# EXOSC10 (Exosome component 10), Chlorocebus sabaeus

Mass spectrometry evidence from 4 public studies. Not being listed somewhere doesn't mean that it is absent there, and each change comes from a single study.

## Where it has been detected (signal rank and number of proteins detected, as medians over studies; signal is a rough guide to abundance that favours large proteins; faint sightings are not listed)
COS-7 cells: #2400 of 7900 (1 study)
Vero E6 cells (Chlorocebus sabaeus with Severe acute respiratory syndrome coronavirus 2): #1900 of 4400 (3 studies, 1500 to 2100)
Vero E6 cells: #2100 of 5100 (2 studies, 1500 to 2800)